## Plasmodium falciparum PF3D7_0807500 (Proteasome subunit alpha type-6, putative)

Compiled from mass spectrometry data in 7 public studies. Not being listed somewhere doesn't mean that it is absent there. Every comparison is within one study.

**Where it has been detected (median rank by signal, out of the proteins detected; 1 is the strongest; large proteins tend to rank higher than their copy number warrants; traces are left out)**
* stage V gametocytes: no. 210 of 2300 (1 study)
* asexual blood stage (Plasmodium falciparum with Homo sapiens): no. 400 of 5900 (1 study)
* cultured cells: no. 500 of 3800 (2 studies, 470 to 520)
* gametocytes: no. 1200 of 4300 (1 study)
* cultured cells (Plasmodium falciparum with Homo sapiens): no. 1400 of 2500 (1 study)

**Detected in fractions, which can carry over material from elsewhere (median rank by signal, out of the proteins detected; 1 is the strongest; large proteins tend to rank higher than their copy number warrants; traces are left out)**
* gametocytes, 25-35% sucrose fraction: no. 330 of 1600 (1 study)
* gametocytes, 45-60% sucrose fraction: no. 390 of 1700 (1 study)
* gametocytes, 35-45% sucrose fraction: no. 440 of 1700 (1 study)

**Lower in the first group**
* GID2 knockout vs wild type [Plasmodium falciparum parasites in cultured human red blood cells, whole cell lysate]: 1.7-fold (n=5)

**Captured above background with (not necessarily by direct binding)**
* PfSAMS-GFP-BirA pull-down vs wild-type NF54 control pull-down [streptavidin pull-downs from schizont-stage Plasmodium falciparum NF54 parasites cultured in human erythrocytes]: 3.8-fold (n=3)